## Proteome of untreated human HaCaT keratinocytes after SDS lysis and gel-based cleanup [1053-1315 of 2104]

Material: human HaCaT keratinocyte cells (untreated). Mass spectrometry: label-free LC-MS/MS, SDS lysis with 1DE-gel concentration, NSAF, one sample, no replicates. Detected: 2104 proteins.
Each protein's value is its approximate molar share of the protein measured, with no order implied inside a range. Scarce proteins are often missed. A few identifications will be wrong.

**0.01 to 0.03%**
symbol	accession	protein name
A0A087WTP3	A0A087WTP3	Far upstream element-binding protein 2 (A0A087WTP3_HUMAN)
A0A087WTV2	A0A087WTV2	Proteasome activator complex subunit 3 (A0A087WTV2_HUMAN)
A0A087WUB9	A0A087WUB9	Beta-catenin-like protein 1 (A0A087WUB9_HUMAN)
A0A087WYP2	A0A087WYP2	Selenoprotein H (A0A087WYP2_HUMAN)
A0A087WYW6	A0A087WYW6	Coiled-coil domain-containing protein 47 (A0A087WYW6_HUMAN)
A0A087X1G7	A0A087X1G7	Selenoprotein F (A0A087X1G7_HUMAN)
A0A087X1Z2	A0A087X1Z2	EF-hand domain-containing protein D1 (A0A087X1Z2_HUMAN)
A0A087X2G6	A0A087X2G6	Nucleolar protein 16 (A0A087X2G6_HUMAN)
A0A0A0MRJ6	A0A0A0MRJ6	Protein-L-isoaspartate O-methyltransferase (A0A0A0MRJ6_HUMAN)
A0A0D9SFS3	A0A0D9SFS3	Oxoglutarate dehydrogenase (succinyl-transferring) (A0A0D9SFS3_HUMAN)
A0A0J9YVP6	A0A0J9YVP6	60 kDa poly(U)-binding-splicing factor (Fragment) (A0A0J9YVP6_HUMAN)
A0A1B0GU03	A0A1B0GU03	Peptidase A1 domain-containing protein (A0A1B0GU03_HUMAN)
A3KFL1	A3KFL1	Ribosomal RNA-processing protein 4 (Fragment) (A3KFL1_HUMAN)
AAAS	Q9NRG9	Aladin
ABHD12	A0A5F9ZGT4	2-arachidonoylglycerol hydrolase ABHD12 (A0A5F9ZGT4_HUMAN)
ACADM	A0A7P0T8G6	Medium-chain-specific acyl-CoA dehydrogenase, mitochondrial (A0A7P0T8G6_HUMAN)
ADRM1	Q16186	Proteasomal ubiquitin receptor ADRM1
AGK	A0A3B3ISY9	Acylglycerol kinase, mitochondrial (A0A3B3ISY9_HUMAN)
AGPAT2	O15120	1-acyl-sn-glycerol-3-phosphate acyltransferase beta
AIMP1	Q12904	Aminoacyl tRNA synthase complex-interacting multifunctional protein 1
AK1	P00568	Adenylate kinase isoenzyme 1
AKR1A1	P14550	Aldo-keto reductase family 1 member A1
AKR1B1	E9PCX2	Aldo-keto reductase family 1 member B1 (E9PCX2_HUMAN)
AKR7A2	H3BLU7	Aflatoxin B1 aldehyde reductase member 2 (Fragment) (H3BLU7_HUMAN)
ALDH18A1	P54886	Delta-1-pyrroline-5-carboxylate synthase
ALDH9A1	P49189	4-trimethylaminobutyraldehyde dehydrogenase
ALPP	P05187	Alkaline phosphatase, placental type
ANP32CP	O43423	Putative uncharacterized protein ANP32CP
APOO	A0A0J9YWW6	MICOS complex subunit (Fragment) (A0A0J9YWW6_HUMAN)
ARCN1	B0YIW6	Coatomer subunit delta (B0YIW6_HUMAN)
ARPC1A	Q92747	Actin-related protein 2/3 complex subunit 1A
ARPC5L	Q9BPX5	Actin-related protein 2/3 complex subunit 5-like protein
ATAD1	Q8NBU5	Outer mitochondrial transmembrane helix translocase
ATP1A2	B1AKY9	Sodium/potassium-transporting ATPase subunit alpha (B1AKY9_HUMAN)
ATP1A3	A0A0A0MT26	Sodium/potassium-transporting ATPase subunit alpha-3 (A0A0A0MT26_HUMAN)
ATP6V0D1	F5GYQ1	V-type proton ATPase subunit (F5GYQ1_HUMAN)
ATP6V1G1	O75348	V-type proton ATPase subunit G 1
BCL2L2-PABPN1	A0A7I2V383	BCL2L2-PABPN1 readthrough (A0A7I2V383_HUMAN)
BLVRB	A0A2R8YEP4	Flavin reductase (NADPH) (A0A2R8YEP4_HUMAN)
BPHL	Q86WA6	Serine hydrolase BPHL
BRI3BP	A0A5F9ZHY7	BRI3-binding protein (A0A5F9ZHY7_HUMAN)
BTF3	A0A7I2V3T6	Transcription factor BTF3 (A0A7I2V3T6_HUMAN)
C9JLM9	C9JLM9	ER membrane protein complex subunit 3 (C9JLM9_HUMAN)
CAP1	Q01518	Adenylyl cyclase-associated protein 1
CD151	E9PMR4	Tetraspanin (E9PMR4_HUMAN)
CD47	A0A2R8Y484	Integrin-associated protein (Fragment) (A0A2R8Y484_HUMAN)
CDH1	P12830	Cadherin-1
CNBP	P62633	CCHC-type zinc finger nucleic acid binding protein
CNDP2	Q96KP4	Cytosolic non-specific dipeptidase
COLGALT1	Q8NBJ5	Procollagen galactosyltransferase 1
COQ9	H3BNT2	Ubiquinone biosynthesis protein (Fragment) (H3BNT2_HUMAN)
COTL1	Q14019	Coactosin-like protein
CPSF6	F8WJN3	Cleavage and polyadenylation specificity factor subunit 6 (F8WJN3_HUMAN)
CPSF7	Q8N684	Cleavage and polyadenylation specificity factor subunit 7
CPT1A	P50416	Carnitine O-palmitoyltransferase 1, liver isoform
CSNK2A2	H3BNI9	Non-specific serine/threonine protein kinase (H3BNI9_HUMAN)
CSRP1	E9PP21	Cysteine and glycine-rich protein 1 (E9PP21_HUMAN)
CSTF1	Q05048	Cleavage stimulation factor subunit 1
CTBP1	D6RAX2	C-terminal-binding protein 1 (Fragment) (D6RAX2_HUMAN)
CTSC	A0A7I2V2Q8	Cathepsin C (A0A7I2V2Q8_HUMAN)
DAP3	P51398	Small ribosomal subunit protein mS29
DBT	A0A7P0T9W1	Lipoamide acyltransferase component of branched-chain alpha-keto acid dehydrogenase complex, mitochondrial (A0A7P0T9W1_HUMAN)
DDRGK1	A0A0A0MRX2	DDRGK domain-containing protein 1 (A0A0A0MRX2_HUMAN)
DDX18	Q9NVP1	ATP-dependent RNA helicase DDX18
DDX27	Q96GQ7	Probable ATP-dependent RNA helicase DDX27
DDX6	P26196	Probable ATP-dependent RNA helicase DDX6
DHCR24	A0A0A0MTI1	Delta(24)-sterol reductase (A0A0A0MTI1_HUMAN)
DHODH	I3NI32	Dihydroorotate dehydrogenase (quinone), mitochondrial (I3NI32_HUMAN)
DHRS4L2	E9PFL3	Dehydrogenase/reductase SDR family member 4-like 2 (E9PFL3_HUMAN)
DIABLO	A0A2U3TZH2	Diablo homolog, mitochondrial (A0A2U3TZH2_HUMAN)
DMAC2L	Q99766	ATP synthase subunit s, mitochondrial
DNAJB3	Q8WWF6	DnaJ homolog subfamily B member 3
EEF1D	E9PL71	Elongation factor 1-delta (Fragment) (E9PL71_HUMAN)
EIF3D	O15371	Eukaryotic translation initiation factor 3 subunit D
EIF3K	K7ERF1	Eukaryotic translation initiation factor 3 subunit K (K7ERF1_HUMAN)
EIF3L	B0QY89	Eukaryotic translation initiation factor 3 subunit L (B0QY89_HUMAN)
ELMOD2	D6RBS5	ELMO domain-containing protein 2 (Fragment) (D6RBS5_HUMAN)
ELOB	B8ZZU8	Elongin-B (B8ZZU8_HUMAN)
EMG1	A0A087WVM7	Ribosomal RNA small subunit methyltransferase NEP1 (Fragment) (A0A087WVM7_HUMAN)
EPHX1	P07099	Epoxide hydrolase 1
ERAP1	Q9NZ08	Endoplasmic reticulum aminopeptidase 1
EWSR1	A0A0D9SFL3	RNA-binding protein EWS (A0A0D9SFL3_HUMAN)
EXOSC2	A3KFL2	Ribosomal RNA-processing protein 4 (A3KFL2_HUMAN)
EXOSC4	E9PI41	Exosome complex component RRP41 (Fragment) (E9PI41_HUMAN)
EXOSC5	M0R050	Exosome complex component RRP46 (M0R050_HUMAN)
FABP5	Q01469	Fatty acid-binding protein 5
FAM98B	Q52LJ0	Protein FAM98B
FBP1	A0A3B3IUC7	Fructose-bisphosphatase (A0A3B3IUC7_HUMAN)
FECH	A0A499FJN5	Ferrochelatase (A0A499FJN5_HUMAN)
FEN1	P39748	Flap endonuclease 1
FIS1	Q9Y3D6	Mitochondrial fission 1 protein
FKBP4	Q02790	Peptidyl-prolyl cis-trans isomerase FKBP4
FLOT2	E7EMK3	Flotillin (E7EMK3_HUMAN)
FUBP1	E9PEB5	Far upstream element-binding protein 1 (E9PEB5_HUMAN)
FUS	H3BPE7	RNA-binding protein FUS (H3BPE7_HUMAN)
G3BP2	A0A7I2V382	Ras GTPase-activating protein-binding protein 2 (Fragment) (A0A7I2V382_HUMAN)
GALNT12	Q8IXK2	Polypeptide N-acetylgalactosaminyltransferase 12
GALNT3	E7EUL0	Polypeptide N-acetylgalactosaminyltransferase 3 (E7EUL0_HUMAN)
GDI1	G5E9U5	Rab GDP dissociation inhibitor (G5E9U5_HUMAN)
GFAP	A0A1W2PR46	Glial fibrillary acidic protein (A0A1W2PR46_HUMAN)
GGCT	O75223	Gamma-glutamylcyclotransferase
GM2A	H0YBY3	Ganglioside GM2 activator (Fragment) (H0YBY3_HUMAN)
GNA13	Q14344	Guanine nucleotide-binding protein subunit alpha-13
GNAI1	A0A3B3IUA8	Guanine nucleotide-binding protein G(i) subunit alpha-1 (A0A3B3IUA8_HUMAN)
GNB4	A0A6Q8PFE0	Guanine nucleotide-binding protein subunit beta-4 (A0A6Q8PFE0_HUMAN)
GOLGA7	Q7Z5G4	Golgin subfamily A member 7
GPRC5A	A0A3B3ITN8	Retinoic acid-induced protein 3 (A0A3B3ITN8_HUMAN)
GRHPR	Q9UBQ7	Glyoxylate reductase/hydroxypyruvate reductase
GSR	P00390	Glutathione reductase, mitochondrial
H7C2Y5	H7C2Y5	DnaJ_C domain-containing protein (Fragment) (H7C2Y5_HUMAN)
HACD3	H3BPZ1	Very-long-chain (3R)-3-hydroxyacyl-CoA dehydratase (H3BPZ1_HUMAN)
HDGFL3	H3BPQ6	Hepatoma-derived growth factor-related protein 3 (H3BPQ6_HUMAN)
HEBP1	A0A3B3IRV5	Heme-binding protein 1 (Fragment) (A0A3B3IRV5_HUMAN)
HEXB	P07686	Beta-hexosaminidase subunit beta
HINT1	P49773	Adenosine 5'-monophosphoramidase HINT1
HINT2	Q9BX68	Adenosine 5'-monophosphoramidase HINT2
HLA-F	P30511	HLA class I histocompatibility antigen, alpha chain F
HNRNPUL2	Q1KMD3	Heterogeneous nuclear ribonucleoprotein U-like protein 2
HSD17B4	A0A2R8Y7L2	Peroxisomal multifunctional enzyme type 2 (A0A2R8Y7L2_HUMAN)
HSP90AA5P	Q58FG0	Putative heat shock protein HSP 90-alpha A5
HSP90AB4P	Q58FF6	Putative heat shock protein HSP 90-beta 4
IARS2	Q9NSE4	Isoleucine--tRNA ligase, mitochondrial
IGF2BP3	O00425	Insulin-like growth factor 2 mRNA-binding protein 3
ILVBL	A1L0T0	2-hydroxyacyl-CoA lyase 2
ITPA	Q9BY32	Inosine triphosphate pyrophosphatase
IVD	A0A0A0MT83	Butyryl-CoA dehydrogenase (A0A0A0MT83_HUMAN)
KDELR1	P24390	ER lumen protein-retaining receptor 1
KPNA3	O00505	Importin subunit alpha-4
KRR1	Q13601	KRR1 small subunit processome component homolog
KRT20	P35900	Keratin, type I cytoskeletal 20
KRT23	J3QR55	Keratin, type I cytoskeletal 23 (Fragment) (J3QR55_HUMAN)
KRT71	Q3SY84	Keratin, type II cytoskeletal 71
KRT74	Q7RTS7	Keratin, type II cytoskeletal 74
L2HGDH	C9JVN9	L-2-hydroxyglutarate dehydrogenase, mitochondrial (C9JVN9_HUMAN)
LACTB	P83111	Serine beta-lactamase-like protein LACTB, mitochondrial
LACTB2	Q53H82	Endoribonuclease LACTB2
LAP3	P28838	Cytosol aminopeptidase
LGALS3BP	Q08380	Galectin-3-binding protein
LIMA1	F8VQE1	LIM domain and actin-binding protein 1 (F8VQE1_HUMAN)
LONP1	K7EJE8	Lon protease homolog, mitochondrial (K7EJE8_HUMAN)
LUC7L2	Q9Y383	Putative RNA-binding protein Luc7-like 2
LYAR	Q9NX58	Cell growth-regulating nucleolar protein
LYPLAL1	Q5VWZ2	Lysophospholipase-like protein 1
MAT2A	P31153	S-adenosylmethionine synthase isoform type-2
MAVS	Q7Z434	Mitochondrial antiviral-signaling protein
MBD2	Q9UBB5	Methyl-CpG-binding domain protein 2
MMGT1	Q8N4V1	ER membrane protein complex subunit 5
MMP14	P50281	Matrix metalloproteinase-14
MRPL2	Q5T653	Large ribosomal subunit protein uL2m
MRPL21	Q7Z2W9	Large ribosomal subunit protein bL21m
MRPL39	C9JG87	39S ribosomal protein L39, mitochondrial (Fragment) (C9JG87_HUMAN)
MRPL40	Q9NQ50	Large ribosomal subunit protein mL40
MRPL50	Q8N5N7	Large ribosomal subunit protein mL50
MRPL53	Q96EL3	Large ribosomal subunit protein mL53
MRPS10	P82664	Small ribosomal subunit protein uS10m
MRPS15	P82914	Small ribosomal subunit protein uS15m
MRPS16	A6ND22	28S ribosomal protein S16, mitochondrial (A6ND22_HUMAN)
MRPS28	H0YAT2	28S ribosomal protein S28, mitochondrial (Fragment) (H0YAT2_HUMAN)
MRPS31	Q92665	Small ribosomal subunit protein mS31
MRPS35	P82673	Small ribosomal subunit protein mS35
MT-CYB	P00156	Cytochrome b
MTA2	O94776	Metastasis-associated protein MTA2
MTDH	Q86UE4	Protein LYRIC
MTX1	Q13505	Metaxin-1
MYO1C	F5H6E2	Unconventional myosin-Ic (F5H6E2_HUMAN)
MYOF	Q9NZM1	Myoferlin
NCBP1	Q09161	Nuclear cap-binding protein subunit 1
NDUFAF3	Q9BU61	NADH dehydrogenase [ubiquinone] 1 alpha subcomplex assembly factor 3
NDUFB3	O43676	NADH dehydrogenase [ubiquinone] 1 beta subcomplex subunit 3
NNT	A0A590UJA4	NAD(P) transhydrogenase, mitochondrial (A0A590UJA4_HUMAN)
NSA2	O95478	Ribosome biogenesis protein NSA2 homolog
NUP54	Q7Z3B4	Nucleoporin p54
NUP58	H7BYF2	Nucleoporin p58/p45 (Fragment) (H7BYF2_HUMAN)
NUP85	F5H0W7	Nuclear pore complex protein Nup85 (F5H0W7_HUMAN)
NUP93	H3BVG0	Nuclear pore complex protein Nup93 (H3BVG0_HUMAN)
OCIAD1	D6RBN5	OCIA domain-containing protein 1 (D6RBN5_HUMAN)
OPA1	A0A2R8Y3X5	Dynamin-like 120 kDa protein, mitochondrial (A0A2R8Y3X5_HUMAN)
OTUB1	F5GYJ8	Ubiquitinyl hydrolase 1 (F5GYJ8_HUMAN)
PAFAH1B2	J3KNE3	Platelet-activating factor acetylhydrolase IB subunit alpha2 (Fragment) (J3KNE3_HUMAN)
PARP1	P09874	Poly [ADP-ribose] polymerase 1
PDP1	Q9P0J1	[Pyruvate dehydrogenase [acetyl-transferring]]-phosphatase 1, mitochondrial
PIGS	Q96S52	GPI-anchor transamidase component PIGS
PLRG1	O43660	Pleiotropic regulator 1
POLDIP2	Q9Y2S7	Polymerase delta-interacting protein 2
PPIL1	Q9Y3C6	Peptidyl-prolyl cis-trans isomerase-like 1
PPT1	A0A286YFE3	Palmitoyl-protein hydrolase 1 (A0A286YFE3_HUMAN)
PRPF4	O43172	U4/U6 small nuclear ribonucleoprotein Prp4
PSMB10	P40306	Proteasome subunit beta type-10
PSMB7	Q99436	Proteasome subunit beta type-7
PSMC1	P62191	26S proteasome regulatory subunit 4
PSMD14	O00487	26S proteasome non-ATPase regulatory subunit 14
PSMD7	P51665	26S proteasome non-ATPase regulatory subunit 7
PUM3	Q15397	Pumilio homolog 3
RAB13	A0A087WWB9	Ras-related protein Rab-13 (A0A087WWB9_HUMAN)
RAB27A	P51159	Ras-related protein Rab-27A
RAB31	J3QR51	Ras-related protein Rab-31 (J3QR51_HUMAN)
RAB3B	P20337	Ras-related protein Rab-3B
RAB3C	Q96E17	Ras-related protein Rab-3C
RAB41	Q5JT25	Ras-related protein Rab-41
RAB5A	P20339	Ras-related protein Rab-5A
RAB5B	P61020	Ras-related protein Rab-5B
RAB8B	H0YNE9	Ras-related protein Rab-8B (Fragment) (H0YNE9_HUMAN)
RAB9A	P51151	Ras-related protein Rab-9A
RAC2	B1AH77	Ras-related C3 botulinum toxin substrate 2 (B1AH77_HUMAN)
RAD23B	P54727	UV excision repair protein RAD23 homolog B
RBMXL2	O75526	RNA-binding motif protein, X-linked-like-2
RCC2	Q9P258	Protein RCC2
RCN2	H0YL43	Reticulocalbin-2 (Fragment) (H0YL43_HUMAN)
RDX	A0A2R8Y5S7	Radixin (A0A2R8Y5S7_HUMAN)
RECQL	P46063	ATP-dependent DNA helicase Q1
RETSAT	H7BZ81	All-trans-retinol 13,14-reductase (Fragment) (H7BZ81_HUMAN)
RHOQ	P17081	Rho-related GTP-binding protein RhoQ
RMDN3	H0YMB1	Regulator of microtubule dynamics protein 3 (Fragment) (H0YMB1_HUMAN)
S100A16	Q96FQ6	Protein S100-A16
SAP18	H7BZW6	Histone deacetylase complex subunit SAP18 (Fragment) (H7BZW6_HUMAN)
SCAMP2	O15127	Secretory carrier-associated membrane protein 2
SCFD1	A0A7I2V2U5	Sec1 family domain-containing protein 1 (A0A7I2V2U5_HUMAN)
SEC63	Q9UGP8	Translocation protein SEC63 homolog
SELENOS	A0A182DWI4	Selenoprotein S (A0A182DWI4_HUMAN)
SF3B5	Q9BWJ5	Splicing factor 3B subunit 5
SGPL1	O95470	Sphingosine-1-phosphate lyase 1
SIRT5	A0A7P0T915	NAD-dependent protein deacylase sirtuin-5, mitochondrial (A0A7P0T915_HUMAN)
SKIC8	H0YM76	WD repeat-containing protein 61 (H0YM76_HUMAN)
SKP1	E5RJR5	S-phase kinase-associated protein 1 (E5RJR5_HUMAN)
SNRPB2	P08579	U2 small nuclear ribonucleoprotein B''
SSRP1	Q08945	FACT complex subunit SSRP1
STT3A	P46977	Dolichyl-diphosphooligosaccharide--protein glycosyltransferase subunit STT3A
STX5	H7C3X5	Syntaxin-5 (Fragment) (H7C3X5_HUMAN)
SUB1	P53999	Activated RNA polymerase II transcriptional coactivator p15
SUMF2	A0A494C1B1	Inactive C-alpha-formylglycine-generating enzyme 2 (A0A494C1B1_HUMAN)
SYPL1	C9JYN0	Synaptophysin-like protein 1 (C9JYN0_HUMAN)
TACO1	Q9BSH4	Translational activator of cytochrome c oxidase 1
TAP1	A0A140T9T7	Antigen peptide transporter 1 (A0A140T9T7_HUMAN)
TAP2	X5CMH5	Antigen peptide transporter 2 (X5CMH5_HUMAN)
TAX1BP3	O14907	Tax1-binding protein 3
TBRG4	Q969Z0	FAST kinase domain-containing protein 4
TGM1	P22735	Protein-glutamine gamma-glutamyltransferase K
TIAL1	Q01085	Nucleolysin TIAR
TIMM29	Q9BSF4	Mitochondrial import inner membrane translocase subunit Tim29
TKT	E9PFF2	Transketolase (E9PFF2_HUMAN)
TM9SF1	E9PJC4	Transmembrane 9 superfamily member (Fragment) (E9PJC4_HUMAN)
TM9SF3	Q9HD45	Transmembrane 9 superfamily member 3
TMEM205	K7ELQ9	Transmembrane protein 205 (Fragment) (K7ELQ9_HUMAN)
TMEM70	Q9BUB7	Transmembrane protein 70, mitochondrial
TMX2	Q9Y320	Thioredoxin-related transmembrane protein 2
TMX3	Q96JJ7	Protein disulfide-isomerase TMX3
TOP1	P11387	DNA topoisomerase 1
TOR1A	O14656	Torsin-1A
TPP1	A0A2R8Y7U1	Tripeptidyl aminopeptidase (Fragment) (A0A2R8Y7U1_HUMAN)
TSN	E9PGT1	Component 3 of promoter of RISC (E9PGT1_HUMAN)
UBA1	P22314	Ubiquitin-like modifier-activating enzyme 1
UBE2D3	A0A087WY85	Ubiquitin-conjugating enzyme E2 D3 (A0A087WY85_HUMAN)
UBE2L3	P68036	Ubiquitin-conjugating enzyme E2 L3
UFL1	O94874	E3 UFM1-protein ligase 1
UMPS	P11172	Uridine 5'-monophosphate synthase
UTP4	H3BPD7	U3 small nucleolar RNA-associated protein 4 homolog (Fragment) (H3BPD7_HUMAN)
VAT1	K7ESA3	Synaptic vesicle membrane protein VAT-1 homolog (Fragment) (K7ESA3_HUMAN)
VKORC1L1	A0A3B3ISV4	Vitamin-K-epoxide reductase (warfarin-sensitive) (A0A3B3ISV4_HUMAN)
WDR5	P61964	WD repeat-containing protein 5
WDR74	E9PS41	WD repeat-containing protein 74 (E9PS41_HUMAN)
YIF1A	A6NGW1	Protein YIF1 (A6NGW1_HUMAN)
YKT6	A0A7I2V4L6	Synaptobrevin homolog YKT6 (A0A7I2V4L6_HUMAN)
ZNF326	A0A0A0MRN4	DBIRD complex subunit ZNF326 (A0A0A0MRN4_HUMAN)